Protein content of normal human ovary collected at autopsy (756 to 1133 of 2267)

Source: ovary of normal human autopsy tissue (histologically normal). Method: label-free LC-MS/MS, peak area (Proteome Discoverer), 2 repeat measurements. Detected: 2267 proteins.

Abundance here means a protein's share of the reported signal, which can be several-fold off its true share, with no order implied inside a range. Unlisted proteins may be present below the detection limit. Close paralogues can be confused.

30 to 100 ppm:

| Gene name | Description |
| --- | --- |
| ABHD10 | Palmitoyl-protein thioesterase ABHD10, mitochondrial |
| ACP1 | Low molecular weight phosphotyrosine protein phosphatase |
| ACTR1A | Alpha-centractin |
| ACTR1B | Beta-centractin |
| ACTR2 | Actin-related protein 2 |
| ACTR3 | Actin-related protein 3 |
| ADD3 | Gamma-adducin |
| ADIPOQ | Adiponectin |
| AK3 | GTP:AMP phosphotransferase AK3, mitochondrial |
| AK5 | Adenylate kinase isoenzyme 5 |
| AKR1D1 | Aldo-keto reductase family 1 member D1 |
| ALDH1A2 | Retinal dehydrogenase 2 |
| ALDH1A3 | Retinaldehyde dehydrogenase 3 |
| ANP32A | Acidic leucine-rich nuclear phosphoprotein 32 family member A |
| ANP32B | Acidic leucine-rich nuclear phosphoprotein 32 family member B |
| ANXA11 | Annexin A11 |
| ANXA7 | Annexin A7 |
| AP1B1 | AP-1 complex subunit beta-1 |
| AP2A1 | AP-2 complex subunit alpha-1 |
| AP2A2 | AP-2 complex subunit alpha-2 |
| AP2B1 | AP-2 complex subunit beta |
| APOB | Apolipoprotein B-100 |
| APOC2 | Apolipoprotein C-II |
| ARF6 | ADP-ribosylation factor 6 |
| ARL1 | ADP-ribosylation factor-like protein 1 |
| ARL3 | ADP-ribosylation factor-like protein 3 |
| ARPC2 | Actin-related protein 2/3 complex subunit 2 |
| ARPC3 | Actin-related protein 2/3 complex subunit 3 |
| ASPH | Aspartyl/asparaginyl beta-hydroxylase |
| ATIC | Bifunctional purine biosynthesis protein ATIC |
| ATP5MG | ATP synthase F(0) complex subunit g, mitochondrial |
| ATP5PB | ATP synthase peripheral stalk subunit b, mitochondrial |
| ATP5PF | ATP synthase peripheral stalk subunit F6, mitochondrial |
| B2M | Beta-2-microglobulin |
| BLVRA | Biliverdin reductase A |
| BPNT1 | 3'(2'),5'-bisphosphate nucleotidase 1 |
| BST1 | ADP-ribosyl cyclase/cyclic ADP-ribose hydrolase 2 |
| C11orf96 | Uncharacterized protein C11orf96 |
| C1QB | Complement C1q subcomponent subunit B |
| C1QC | Complement C1q subcomponent subunit C |
| C1R | Complement C1r subcomponent |
| C1S | Complement C1s subcomponent |
| C2 | Complement C2 |
| C4BPA | C4b-binding protein alpha chain |
| C8G | Complement component C8 gamma chain |
| CA2 | Carbonic anhydrase 2 |
| CACYBP | Calcyclin-binding protein |
| CALB1 | Calbindin |
| CALU | Calumenin |
| CAPZB | F-actin-capping protein subunit beta |
| CAT | Catalase |
| CAVIN3 | Caveolae-associated protein 3 |
| CBX1 | Chromobox protein homolog 1 |
| CBX3 | Chromobox protein homolog 3 |
| CCS | Copper chaperone for superoxide dismutase |
| CCT2 | T-complex protein 1 subunit beta |
| CCT5 | T-complex protein 1 subunit epsilon |
| CCT7 | T-complex protein 1 subunit eta |
| CDH13 | Cadherin-13 |
| CFHR2 | Complement factor H-related protein 2 |
| CFHR5 | Complement factor H-related protein 5 |
| CHST14 | Carbohydrate sulfotransferase 14 |
| CIRBP | Cold-inducible RNA-binding protein |
| CKAP4 | Cytoskeleton-associated protein 4 |
| CLIC4 | Chloride intracellular channel protein 4 |
| CNN2 | Calponin-2 |
| CNN3 | Calponin-3 |
| CNRIP1 | CB1 cannabinoid receptor-interacting protein 1 |
| COX6B1 | Cytochrome c oxidase subunit 6B1 |
| CPN2 | Carboxypeptidase N subunit 2 |
| CPQ | Carboxypeptidase Q |
| CRIP2 | Cysteine-rich protein 2 |
| CROCC | Rootletin |
| CRP | C-reactive protein |
| CRYZ | Quinone oxidoreductase |
| CSRP2 | Cysteine and glycine-rich protein 2 |
| CST3 | Cystatin-C |
| CTNNA1 | Catenin alpha-1 |
| CUTA | Protein CutA |
| CYBRD1 | Plasma membrane ascorbate-dependent reductase CYBRD1 |
| CZIB | CXXC motif containing zinc binding protein |
| DAB2 | Disabled homolog 2 |
| DARS1 | Aspartate--tRNA ligase, cytoplasmic |
| DCTN2 | Dynactin subunit 2 |
| DDB1 | DNA damage-binding protein 1 |
| DDX1 | ATP-dependent RNA helicase DDX1 |
| DDX5 | Probable ATP-dependent RNA helicase DDX5 |
| DEK | Protein DEK |
| DHRS7 | Dehydrogenase/reductase SDR family member 7 |
| DHX9 | ATP-dependent RNA helicase A |
| DPT | Dermatopontin |
| DYNLL1 | Dynein light chain 1, cytoplasmic |
| ECI2 | Enoyl-CoA delta isomerase 2 |
| EFEMP2 | EGF-containing fibulin-like extracellular matrix protein 2 |
| EFTUD2 | 116 kDa U5 small nuclear ribonucleoprotein component |
| EHD3 | EH domain-containing protein 3 |
| EHD4 | EH domain-containing protein 4 |
| EIF3A | Eukaryotic translation initiation factor 3 subunit A |
| EIF3B | Eukaryotic translation initiation factor 3 subunit B |
| EIF3L | Eukaryotic translation initiation factor 3 subunit L |
| EIF3M | Eukaryotic translation initiation factor 3 subunit M |
| EIF4A3 | Eukaryotic initiation factor 4A-III |
| ELAVL1 | ELAV-like protein 1 |
| ENPP6 | Glycerophosphocholine cholinephosphodiesterase ENPP6 |
| EPB41L4B | Band 4.1-like protein 4B |
| EPB41L5 | Band 4.1-like protein 5 |
| ERAP2 | Endoplasmic reticulum aminopeptidase 2 |
| ERGIC1 | Endoplasmic reticulum-Golgi intermediate compartment protein 1 |
| ERP44 | Endoplasmic reticulum resident protein 44 |
| EWSR1 | RNA-binding protein EWS |
| EXOC3L4 | Exocyst complex component 3-like protein 4 |
| F13A1 | Coagulation factor XIII A chain |
| F9 | Coagulation factor IX |
| FAHD2A | Oxaloacetate tautomerase FAHD2A, mitochondrial |
| FAM98B | Protein FAM98B |
| FAP | Prolyl endopeptidase FAP |
| FARSB | Phenylalanine--tRNA ligase beta subunit |
| FBL | rRNA 2'-O-methyltransferase fibrillarin |
| FBLL1 | RNA 2'-O-methyltransferase FBLL1 |
| FERMT2 | Fermitin family homolog 2 |
| FHL2 | Four and a half LIM domains protein 2 |
| FIS1 | Mitochondrial fission 1 protein |
| FKBP3 | Peptidyl-prolyl cis-trans isomerase FKBP3 |
| FKBP4 | Peptidyl-prolyl cis-trans isomerase FKBP4 |
| FLG | Filaggrin |
| FMNL2 | Formin-like protein 2 |
| FMOD | Fibromodulin |
| FUBP1 | Far upstream element-binding protein 1 |
| FUS | RNA-binding protein FUS |
| G6PD | Glucose-6-phosphate 1-dehydrogenase |
| GALE | UDP-glucose 4-epimerase |
| GALM | Galactose mutarotase |
| GATD3B | Glutamine amidotransferase-like class 1 domain-containing protein 3B, mitochondrial |
| GLB1 | Beta-galactosidase |
| GNA11 | Guanine nucleotide-binding protein subunit alpha-11 |
| GNG4 | Guanine nucleotide-binding protein G(I)/G(S)/G(O) subunit gamma-4 |
| H1-5 | Histone H1.5 |
| H6PD | GDH/6PGL endoplasmic bifunctional protein |
| HABP2 | Factor VII-activating protease |
| HACD3 | Very-long-chain (3R)-3-hydroxyacyl-CoA dehydratase 3 |
| HDGF | Hepatoma-derived growth factor |
| HDGFL3 | Hepatoma-derived growth factor-related protein 3 |
| HEBP1 | Heme-binding protein 1 |
| HLA-A | HLA class I histocompatibility antigen, A alpha chain |
| HLA-C | HLA class I histocompatibility antigen, C alpha chain |
| HNMT | Histamine N-methyltransferase |
| HNRNPF | Heterogeneous nuclear ribonucleoprotein F |
| HSD17B10 | 3-hydroxyacyl-CoA dehydrogenase type-2 |
| HTRA1 | Serine protease HTRA1 |
| IAH1 | Isoamyl acetate-hydrolyzing esterase 1 homolog |
| IGHV3-73 | Immunoglobulin heavy variable 3-73 |
| IGKV1-33 | Immunoglobulin kappa variable 1-33 |
| IGKV1D-13 | Immunoglobulin kappa variable 1D-13 |
| IGLV3-25 | Immunoglobulin lambda variable 3-25 |
| ILF2 | Interleukin enhancer-binding factor 2 |
| ILK | Scaffold protein ILK |
| IMMT | MICOS complex subunit MIC60 |
| ITIH3 | Inter-alpha-trypsin inhibitor heavy chain H3 |
| KANK2 | KN motif and ankyrin repeat domain-containing protein 2 |
| KCTD12 | BTB/POZ domain-containing protein KCTD12 |
| KHSRP | Far upstream element-binding protein 2 |
| KLKB1 | Plasma kallikrein |
| KPNB1 | Importin subunit beta-1 |
| LAMA5 | Laminin subunit alpha-5 |
| LAMB2 | Laminin subunit beta-2 |
| LAMC1 | Laminin subunit gamma-1 |
| LAMP1 | Lysosome-associated membrane glycoprotein 1 |
| LAP3 | Cytosol aminopeptidase |
| LCP1 | Plastin-2 |
| LDHAL6B | L-lactate dehydrogenase A-like 6B |
| LEMD2 | LEM domain-containing protein 2 |
| LGALS3BP | Galectin-3-binding protein |
| LIMS1 | LIM and senescent cell antigen-like-containing domain protein 1 |
| LMAN2 | Vesicular integral-membrane protein VIP36 |
| LMCD1 | LIM and cysteine-rich domains protein 1 |
| LMOD1 | Leiomodin-1 |
| LRP1 | Prolow-density lipoprotein receptor-related protein 1 |
| LRRC17 | Leucine-rich repeat-containing protein 17 |
| LSM2 | U6 snRNA-associated Sm-like protein LSm2 |
| LSM3 | U6 snRNA-associated Sm-like protein LSm3 |
| LSM6 | U6 snRNA-associated Sm-like protein LSm6 |
| LTBP2 | Latent-transforming growth factor beta-binding protein 2 |
| LXN | Latexin |
| MAP1S | Microtubule-associated protein 1S |
| MAPK1 | Mitogen-activated protein kinase 1 |
| MAPK10 | Mitogen-activated protein kinase 10 |
| MAPK12 | Mitogen-activated protein kinase 12 |
| MAPK14 | Mitogen-activated protein kinase 14 |
| MAPK3 | Mitogen-activated protein kinase 3 |
| MAPK8 | Mitogen-activated protein kinase 8 |
| MAPK9 | Mitogen-activated protein kinase 9 |
| MARCKS | Myristoylated alanine-rich C-kinase substrate |
| MARCKSL1 | MARCKS-related protein |
| MAT2A | S-adenosylmethionine synthase isoform type-2 |
| MAT2B | Methionine adenosyltransferase 2 subunit beta |
| MATR3 | Matrin-3 |
| MDK | Midkine |
| MGP | Matrix Gla protein |
| MGST3 | Glutathione S-transferase 3, mitochondrial |
| MLEC | Malectin |
| MOGS | Mannosyl-oligosaccharide glucosidase |
| MTAP | S-methyl-5'-thioadenosine phosphorylase |
| MTHFD1 | C-1-tetrahydrofolate synthase, cytoplasmic |
| MVP | Major vault protein |
| MYLK2 | Myosin light chain kinase 2, skeletal/cardiac muscle |
| MYLK3 | Myosin light chain kinase 3 |
| NAGK | N-acetyl-D-glucosamine kinase |
| NANS | N-acetylneuraminate-9-phosphate synthase |
| NAP1L1 | Nucleosome assembly protein 1-like 1 |
| NAP1L4 | Nucleosome assembly protein 1-like 4 |
| NAPA | Alpha-soluble NSF attachment protein |
| NAXD | ATP-dependent (S)-NAD(P)H-hydrate dehydratase |
| NAXE | NAD(P)H-hydrate epimerase |
| NDUFS8 | NADH dehydrogenase [ubiquinone] iron-sulfur protein 8, mitochondrial |
| NEDD8 | Ubiquitin-like protein NEDD8 |
| NIPSNAP2 | Protein NipSnap homolog 2 |
| NONO | Non-POU domain-containing octamer-binding protein |
| NUCKS1 | Nuclear ubiquitous casein and cyclin-dependent kinase substrate 1 |
| NUMA1 | Nuclear mitotic apparatus protein 1 |
| OGDHL | 2-oxoglutarate dehydrogenase-like, mitochondrial |
| OTUB1 | Ubiquitin thioesterase OTUB1 |
| PA2G4 | Proliferation-associated protein 2G4 |
| PABPC1 | Polyadenylate-binding protein 1 |
| PABPC4 | Polyadenylate-binding protein 4 |
| PAICS | Bifunctional phosphoribosylaminoimidazole carboxylase/phosphoribosylaminoimidazole succinocarboxamide synthetase |
| PARP1 | Poly [ADP-ribose] polymerase 1 |
| PCBD1 | Pterin-4-alpha-carbinolamine dehydratase |
| PCBP4 | Poly(rC)-binding protein 4 |
| PCMT1 | Protein-L-isoaspartate(D-aspartate) O-methyltransferase |
| PDCD6 | Programmed cell death protein 6 |
| PDCD6IP | Programmed cell death 6-interacting protein |
| PDGFRA | Platelet-derived growth factor receptor alpha |
| PDGFRB | Platelet-derived growth factor receptor beta |
| PDLIM7 | PDZ and LIM domain protein 7 |
| PDXK | Pyridoxal kinase |
| PFDN2 | Prefoldin subunit 2 |
| PGM2 | Phosphopentomutase |
| PGRMC2 | Membrane-associated progesterone receptor component 2 |
| PHPT1 | 14 kDa phosphohistidine phosphatase |
| PLA2G2A | Phospholipase A2, membrane associated |
| PPP1R14A | Protein phosphatase 1 regulatory subunit 14A |
| PPP1R7 | Protein phosphatase 1 regulatory subunit 7 |
| PPP3CA | Protein phosphatase 3 catalytic subunit alpha |
| PPP3CB | Serine/threonine-protein phosphatase 2B catalytic subunit beta isoform |
| PPP3CC | Serine/threonine-protein phosphatase 2B catalytic subunit gamma isoform |
| PPT1 | Palmitoyl-protein thioesterase 1 |
| PRC1 | Protein regulator of cytokinesis 1 |
| PRKAG2 | 5'-AMP-activated protein kinase subunit gamma-2 |
| PRKAR1A | cAMP-dependent protein kinase type I-alpha regulatory subunit |
| PRKDC | DNA-dependent protein kinase catalytic subunit |
| PRMT1 | Protein arginine N-methyltransferase 1 |
| PRNP | Major prion protein |
| PSMA1 | Proteasome subunit alpha type-1 |
| PSMA3 | Proteasome subunit alpha type-3 |
| PSMA5 | Proteasome subunit alpha type-5 |
| PSMA6 | Proteasome subunit alpha type-6 |
| PSMA8 | Proteasome subunit alpha-type 8 |
| PSMB2 | Proteasome subunit beta type-2 |
| PSMB3 | Proteasome subunit beta type-3 |
| PSMC1 | 26S proteasome regulatory subunit 4 |
| PSMC2 | 26S proteasome regulatory subunit 7 |
| PSMD2 | 26S proteasome non-ATPase regulatory subunit 2 |
| PSMD3 | 26S proteasome non-ATPase regulatory subunit 3 |
| PSMD5 | 26S proteasome non-ATPase regulatory subunit 5 |
| PSME2 | Proteasome activator complex subunit 2 |
| PSMF1 | Proteasome inhibitor PI31 subunit |
| PTK7 | Inactive tyrosine-protein kinase 7 |
| PTMA | Prothymosin alpha |
| PTPA | Serine/threonine-protein phosphatase 2A activator |
| PUDP | Pseudouridine-5'-phosphatase |
| QSOX1 | Sulfhydryl oxidase 1 |
| RAD23A | UV excision repair protein RAD23 homolog A |
| RAE1 | mRNA export factor RAE1 |
| RALA | Ras-related protein Ral-A |
| RALB | Ras-related protein Ral-B |
| RALY | RNA-binding protein Raly |
| RALYL | RNA-binding Raly-like protein |
| RBBP4 | Histone-binding protein RBBP4 |
| RBBP7 | Histone-binding protein RBBP7 |
| RBM17 | Splicing factor 45 |
| REEP5 | Receptor expression-enhancing protein 5 |
| RO60 | RNA-binding protein RO60 |
| RPA3 | Replication protein A 14 kDa subunit |
| RPE | Ribulose-phosphate 3-epimerase |
| RPL10 | Large ribosomal subunit protein uL16 |
| RPL13A | Large ribosomal subunit protein uL13 |
| RPL28 | Large ribosomal subunit protein eL28 |
| RPL32 | Large ribosomal subunit protein eL32 |
| RPL35A | Large ribosomal subunit protein eL33 |
| RPL36 | Large ribosomal subunit protein eL36 |
| RPL37A | Large ribosomal subunit protein eL43 |
| RPL38 | Large ribosomal subunit protein eL38 |
| RPRD1B | Regulation of nuclear pre-mRNA domain-containing protein 1B |
| RPS28 | Small ribosomal subunit protein eS28 |
| RPS4Y1 | Small ribosomal subunit protein eS4, Y isoform 1 |
| RSU1 | Ras suppressor protein 1 |
| RTCB | RNA-splicing ligase RtcB homolog |
| RTN4 | Reticulon-4 |
| RTRAF | RNA transcription, translation and transport factor protein |
| RUVBL2 | RuvB-like 2 |
| SAMHD1 | Deoxynucleoside triphosphate triphosphohydrolase SAMHD1 |
| SAR1A | Small COPII coat GTPase SAR1A |
| SCARB2 | Lysosome membrane protein 2 |
| SCRN2 | Secernin-2 |
| SEPTIN6 | Septin-6 |
| SEPTIN9 | Septin-9 |
| SERPINE2 | Glia-derived nexin |
| SFRP1 | Secreted frizzled-related protein 1 |
| SFXN1 | Sideroflexin-1 |
| SH3BGRL3 | SH3 domain-binding glutamic acid-rich-like protein 3 |
| SLC25A1 | Tricarboxylate transport protein, mitochondrial |
| SLC25A11 | Mitochondrial 2-oxoglutarate/malate carrier protein |
| SLC25A24 | Mitochondrial adenyl nucleotide antiporter SLC25A24 |
| SLC2A1 | Solute carrier family 2, facilitated glucose transporter member 1 |
| SLPI | Antileukoproteinase |
| SMAP | Small acidic protein |
| SND1 | Staphylococcal nuclease domain-containing protein 1 |
| SNRPA | U1 small nuclear ribonucleoprotein A |
| SNRPB2 | U2 small nuclear ribonucleoprotein B'' |
| SNRPD1 | Small nuclear ribonucleoprotein Sm D1 |
| SNRPD2 | Small nuclear ribonucleoprotein Sm D2 |
| SNRPD3 | Small nuclear ribonucleoprotein Sm D3 |
| SNRPF | Small nuclear ribonucleoprotein F |
| SNX1 | Sorting nexin-1 |
| SNX2 | Sorting nexin-2 |
| SNX3 | Sorting nexin-3 |
| SNX5 | Sorting nexin-5 |
| SOD2 | Superoxide dismutase [Mn], mitochondrial |
| SPR | Sepiapterin reductase |
| SPTB | Spectrin beta chain, erythrocytic |
| SPTBN2 | Spectrin beta chain, non-erythrocytic 2 |
| SRSF1 | Serine/arginine-rich splicing factor 1 |
| SRSF5 | Serine/arginine-rich splicing factor 5 |
| SRSF6 | Serine/arginine-rich splicing factor 6 |
| SRSF7 | Serine/arginine-rich splicing factor 7 |
| STMN1 | Stathmin |
| STMN2 | Stathmin-2 |
| STRBP | Spermatid perinuclear RNA-binding protein |
| STT3A | Dolichyl-diphosphooligosaccharide--protein glycosyltransferase subunit STT3A |
| SUB1 | Activated RNA polymerase II transcriptional coactivator p15 |
| SUCLA2 | Succinate--CoA ligase [ADP-forming] subunit beta, mitochondrial |
| SUCLG1 | Succinate--CoA ligase [ADP/GDP-forming] subunit alpha, mitochondrial |
| SUN2 | SUN domain-containing protein 2 |
| SYPL1 | Synaptophysin-like protein 1 |
| TAF15 | TATA-binding protein-associated factor 2N |
| TARDBP | TAR DNA-binding protein 43 |
| TBCA | Tubulin-specific chaperone A |
| TBCB | Tubulin-folding cofactor B |
| TFAM | Transcription factor A, mitochondrial |
| THBS1 | Thrombospondin-1 |
| TMED7 | Transmembrane emp24 domain-containing protein 7 |
| TMEM205 | Transmembrane protein 205 |
| TMOD1 | Tropomodulin-1 |
| TMOD4 | Tropomodulin-4 |
| TNS2 | Tensin-2 |
| TPD52L2 | Tumor protein D54 |
| TRIM28 | Transcription intermediary factor 1-beta |
| TSNAX | Translin-associated protein X |
| TSPYL4 | Testis-specific Y-encoded-like protein 4 |
| TTC17 | Tetratricopeptide repeat protein 17 |
| TTR | Transthyretin |
| TXNL1 | Thioredoxin-like protein 1 |
| U2AF1 | Splicing factor U2AF 35 kDa subunit |
| U2AF2 | Splicing factor U2AF 65 kDa subunit |
| UBA2 | SUMO-activating enzyme subunit 2 |
| UBE2D2 | Ubiquitin-conjugating enzyme E2 D2 |
| UBE2D3 | Ubiquitin-conjugating enzyme E2 D3 |
| UQCR10 | Cytochrome b-c1 complex subunit 9 |
| USP5 | Ubiquitin carboxyl-terminal hydrolase 5 |
| USP7 | Ubiquitin carboxyl-terminal hydrolase 7 |
| VARS1 | Valine--tRNA ligase |
| VPS29 | Vacuolar protein sorting-associated protein 29 |
| VPS35 | Vacuolar protein sorting-associated protein 35 |
| VPS52 | Vacuolar protein sorting-associated protein 52 homolog |
| WARS1 | Tryptophan--tRNA ligase, cytoplasmic |
| WASHC5 | WASH complex subunit 5 |
| XPO1 | Exportin-1 |
| YBX1 | Y-box-binding protein 1 |